== Homo sapiens Tumor necrosis factor ligand superfamily member 13 (TNFSF13) ==

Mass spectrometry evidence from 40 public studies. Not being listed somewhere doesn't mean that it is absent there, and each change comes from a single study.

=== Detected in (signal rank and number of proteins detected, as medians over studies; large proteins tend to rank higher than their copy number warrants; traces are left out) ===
  articular cartilage  no. 210 of 3800 (2 studies, 74 to 350)
  lens capsule  no. 150 of 680 (2 studies, 88 to 210)
  tear fluid  no. 290 of 2400 (5 studies, 200 to 2200)
  cartilage  no. 200 of 620 (1 study)
  anterior lens capsule  no. 710 of 5500 (1 study)
  sputum  no. 430 of 1800 (1 study)
  carotid atherosclerotic plaque  no. 680 of 4400 (1 study)
  alveolar type 2 epithelial cells  no. 710 of 2600 (1 study)
  aortic valve  no. 1000 of 3800 (1 study)
  meninges  no. 950 of 3100 (1 study)
  tear fluid and conjunctival cells  no. 640 of 1100 (1 study)
  monocyte-derived macrophages  no. 1500 of 4300 (3 studies, 1200 to 3000)
  semen  no. 1000 of 1800 (1 study)
  articular chondrocytes  no. 2100 of 7200 (1 study)
  iPSC-derived microglia  no. 1800 of 4500 (2 studies, 620 to 2900)
  fibroblastic foci  no. 1700 of 2700 (1 study)
  vertebra bone marrow  no. 2800 of 5400 (1 study)
  cartilage chondrocytes  no. 2100 of 3100 (1 study)
  iPSC-derived macrophages  no. 3000 of 5300 (1 study)
  femoral artery  no. 2500 of 3600 (1 study)
  skin  no. 3000 of 4700 (1 study)
  pleura  no. 3400 of 5500 (1 study)
  head and neck squamous cell carcinoma tumor  no. 4400 of 9200 (1 study)
  pelvis bone marrow  no. 3600 of 5500 (1 study)
  lung  no. 4300 of 7300 (2 studies, 2500 to 6100)
  kidney cortex  no. 4000 of 6200 (1 study)
  melanoma  no. 4500 of 7300 (1 study)

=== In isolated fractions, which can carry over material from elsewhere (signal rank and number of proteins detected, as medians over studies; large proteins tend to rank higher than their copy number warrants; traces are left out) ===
  lung, extracellular matrix  no. 70 of 320 (1 study)
  lung, insoluble fraction  no. 280 of 1400 (1 study)

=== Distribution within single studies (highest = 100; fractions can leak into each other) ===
  NCI-H1437 cells culture medium 100

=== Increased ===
  gefitinib (48 h) vs untreated, both with control siRNA, in human A431 epidermoid carcinoma cells: 1.5-fold (n=3)

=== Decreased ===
  high-grade (degraded) vs low-grade (intact) cartilage from the same patients, in chondrocytes freshly isolated from knee cartilage of people with osteoarthritis: 1.4-fold (n=68)
  1000 nM PTN vs untreated, in human iPSC-derived microglia-like cells: 2-fold (n=4)